Homo sapiens TMEM67, Meckelin [Q5HYA8]

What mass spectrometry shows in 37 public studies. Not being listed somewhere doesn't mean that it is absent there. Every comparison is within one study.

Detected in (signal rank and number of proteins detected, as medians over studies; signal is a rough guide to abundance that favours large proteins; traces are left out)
* bronchoalveolar lavage fluid | no. 1000 of 2000 (1 study)
* honeycomb cyst airway | no. 1900 of 3500 (1 study)
* D283 Med cells | no. 3900 of 9600 (1 study)
* blastocyst | no. 3200 of 5800 (1 study)
* nasal epithelium ALI culture | no. 2800 of 4300 (1 study)
* proximal tubular epithelial cells | no. 3400 of 6400 (1 study)
* nasal epithelium ALI culture (Homo sapiens with Severe acute respiratory syndrome coronavirus 2) | no. 2800 of 4300 (1 study)
* MDA-MB-468 cells | no. 4800 of 11000 (1 study)
* SW1463 cells | no. 4400 of 8600 (1 study)
* GSC456 glioblastoma stem cells | no. 4100 of 7000 (1 study)
* 2-cell embryo | no. 4000 of 6100 (1 study)
* germinal vesicle oocytes | no. 4100 of 6000 (1 study)
* iPSC-derived neural cells | no. 5000 of 8300 (1 study)
* MIA PaCa-2 cells | no. 5200 of 8600 (1 study)
* RKO cells | no. 4800 of 7000 (1 study)
* NCI-H660 cells | no. 5700 of 9500 (1 study)
* induced pluripotent stem cells | no. 5000 of 7100 (1 study)
* cerebral organoids | no. 5200 of 7800 (1 study)
* MDA-MB-231 cells | no. 6000 of 9400 (1 study)
* ARPE-19 cells | no. 5700 of 8300 (1 study)
* HMC3 cells | no. 5700 of 8200 (1 study)
* PSN1 cells | no. 6100 of 8900 (1 study)
* T-REx-293 cells | no. 6100 of 8900 (1 study)
* PC-3 cells | no. 6200 of 9000 (1 study)

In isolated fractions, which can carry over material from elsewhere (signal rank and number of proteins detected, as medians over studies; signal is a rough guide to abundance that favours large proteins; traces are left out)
* OVCAR-8 cells, cell surface | no. 240 of 1300 (1 study)

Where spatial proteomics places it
* nuclear outer membrane-endoplasmic reticulum membrane network | HEK293 cells

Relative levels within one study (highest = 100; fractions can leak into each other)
* BT-549 cells 100, HCC1569 cells 67, HCC1937 cells 61, MCF7 cells 57, down to SK-BR-3 cells 31
* HCC38 cells 100, T47D cells 99, MDA-MB-157 cells 92, HCC1143 cells 81, down to BT-20 cells 37
* MOLT-14 cells 100, CCRF-HSB-2 cells 87, A3 cells 84, BE-13 cells 80, down to KOPN-8 cells 25
* fractions of neural stem cells: nucleus 100, whole 47, cytosol 47

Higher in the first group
* 120 days of differentiation vs undifferentiated stem cells — human neocortex-derived neuroepithelial stem cell cultures — 1.8-fold (n=2)
* embryoid bodies vs iPSCs — embryoid bodies differentiated from human hi12 iPSCs vs human hi12 induced pluripotent stem cells — 1.6-fold (n=3)
* RSL3 vs vehicle (DMSO) — human HT-1080 fibrosarcoma cells — 1.4-fold (n=3)
* CL1-5 cell line vs CL1-0 cell line — membrane proteins from human lung adenocarcinoma cell lines — 2.3-fold (n=3)
* IFN-γ (48 h) vs no IFN-γ, both with PTP4A1 siRNA — human NCI-H1944 lung adenocarcinoma cells — 1.3-fold (n=3)
* 500 nM brequinar (7 days) vs DMSO — human PaTu-8902 pancreatic cancer cells — 1.6-fold (n=3)
* β-boswellic acid (50 µM, 48 h) vs untreated — human PC-3 prostate cancer cells — 2.1-fold (n=3)
* differentiation for 10 days vs undifferentiated, wild type — human SH-SY5Y neuroblastoma cells — 1.8-fold (n=3)

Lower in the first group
* STIL vs FOXJ1-negative epithelium — laser-microdissected epithelial cells from human fallopian tube lesions and high-grade serous carcinoma — 2-fold (n=8)
* invasive carcinoma vs FOXJ1-negative epithelium — laser-microdissected epithelial cells from human fallopian tube lesions and high-grade serous carcinoma — 2.1-fold (n=6)
* CB039 (24 h) vs DMSO — human HCT-116 colon cancer cells — 2.5-fold (n=4)
* CB093 (24 h) vs DMSO — human HCT-116 colon cancer cells — 1.7-fold (n=4)
* auxin-induced UPF1 depletion (24 h) vs DMSO — human HCT116 cells with auxin-inducible degron-tagged UPF1 — 1.9-fold (n=4)
* CD44 siRNA knockdown vs control — human Hs578T breast cancer cells — 1.3-fold (n=3)
* day 1 vs day 0 of neuronal differentiation — H9 human embryonic stem cells differentiating into induced neurons by NGN2 induction — 1.8-fold (n=2)
* day 2 vs day 0 of neuronal differentiation — H9 human embryonic stem cells differentiating into induced neurons by NGN2 induction — 2-fold (n=2)
* day 4 vs day 0 of neuronal differentiation — H9 human embryonic stem cells differentiating into induced neurons by NGN2 induction — 1.5-fold (n=2)
* JNJ-64619178 plus indisulam (96 h) vs DMSO — human PSN1 pancreatic cancer cells — 3.3-fold (n=8)
* 10 µM TBBPA vs DMSO (8 days) — in vitro differentiated human SGBS adipocytes — 1.8-fold (n=4)

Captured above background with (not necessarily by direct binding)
* anti-PD-L1 proximity biotinylation pull-down vs IgG1 isotype control — streptavidin pull-downs of surface proximity-biotinylated proteins from human BLM melanoma cells — 4.8-fold (n=3)

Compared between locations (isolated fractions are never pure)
* late vs early endosomes, infected without amphotericin B — Homo sapiens A549 cells — 1.5-fold lower (n=3)
* FOXJ1-positive vs FOXJ1-negative epithelium — laser-microdissected epithelial cells from human fallopian tube lesions and high-grade serous carcinoma — 2.8-fold higher (n=25)
* nucleus vs whole cell input — human neural stem cells — 2.1-fold higher (n=4)
* nucleus vs cytosol — human neural stem cells — 2.1-fold higher (n=4)